Trip11, Thyroid hormone receptor interactor 11, Rattus norvegicus

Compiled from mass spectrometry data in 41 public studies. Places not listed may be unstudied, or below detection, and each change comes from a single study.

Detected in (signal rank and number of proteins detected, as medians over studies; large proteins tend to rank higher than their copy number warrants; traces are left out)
  neurointermediate lobe of pituitary; #1000 of 7400 (2 studies, 690 to 1400)
  prostate; #780 of 3900 (1 study)
  heart; #1400 of 6400 (3 studies, 1000 to 3200)
  bone marrow mesenchymal stromal cells; #1600 of 7300 (1 study)
  cardiomyocytes; #1400 of 4200 (2 studies, 850 to 1900)
  PC12 cells; #1400 of 3700 (2 studies, 260 to 2500)
  left atrium; #1700 of 5600 (1 study)
  right atrium; #1700 of 5700 (1 study)
  INS-1 cells; #1700 of 5000 (1 study)
  R28 cells; #1600 of 4200 (1 study)
  submandibular gland; #1700 of 4700 (1 study)
  NR8383 cells; #1900 of 6000 (1 study)
  oligodendrocyte precursor cells; #1500 of 3400 (1 study)
  primitive heart tube; #2300 of 7100 (1 study)
  spermatids; #1800 of 4200 (1 study)
  INS-1E cells; #2800 of 10000 (1 study)
  Sertoli cells; #1900 of 4400 (1 study)
  RCS cells; #1700 of 3400 (1 study)
  spermatocytes; #1900 of 4300 (1 study)
  spinal cord; #2500 of 7100 (1 study)
  liver; #1900 of 3700 (7 studies, 340 to 2900)
  left ventricle; #2300 of 5400 (1 study)
  cardiac fibroblasts; #1700 of 2800 (1 study)
  heart primordium; #2800 of 7200 (1 study)
  right ventricle; #2500 of 5300 (1 study)
  atrial cardiomyocytes; #2400 of 4400 (1 study)
  astrocytes; #2400 of 3700 (1 study)
  hippocampus; #3400 of 7300 (2 studies, 3000 to 3800)
  kidney; #3500 of 7600 (2 studies, 3100 to 3900)
  cortical neurons; #2900 of 4700 (1 study)
  lung; #3800 of 7600 (2 studies, 3200 to 4300)
  testis; #3300 of 5600 (1 study)
  cultured neuronal cells; #3600 of 6300 (1 study)
  glomerulus; #4100 of 6200 (1 study)
  frontal cortex; #4600 of 6700 (1 study)

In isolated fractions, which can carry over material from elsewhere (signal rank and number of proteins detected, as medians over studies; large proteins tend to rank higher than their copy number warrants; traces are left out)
  L6 myoblasts, membranes; #1600 of 6200 (1 study)
  INS-1E cells, membranes; #2000 of 9300 (1 study)

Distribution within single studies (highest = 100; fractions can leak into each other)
  left atrium 100, right atrium 99, left ventricle 58, right ventricle 46
  fractions of INS-1E cells: membranes 100, whole 66, cytoplasm 52, nucleus 17

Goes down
  membrane-enriched fraction of rat L6 myoblast cell line differentiated into myotubes | 7-day myotubes vs undifferentiated myoblasts | 1.4× (n=3)

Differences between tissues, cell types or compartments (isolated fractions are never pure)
  Rattus norvegicus INS-1E cells | cytoplasm vs total lysate | 1.6× lower (n=3)
  Rattus norvegicus INS-1E cells | nucleus vs total lysate | 4.1× lower (n=3)
  heart tissue of rats | left atrium vs left ventricle | 1.7× higher (n=3)
  heart tissue of rats | right atrium vs right ventricle | 2.1× higher (n=3)

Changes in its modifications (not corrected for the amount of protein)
  S633 phosphorylation (D4ABD7): differentiated rat L6 myotubes | aripiprazole vs untreated | quantified only in aripiprazole (n=4)
  S633 phosphorylation (D4ABD7): differentiated rat L6 myotubes | hyperosmotic stress vs untreated | 3.1× higher (n=3)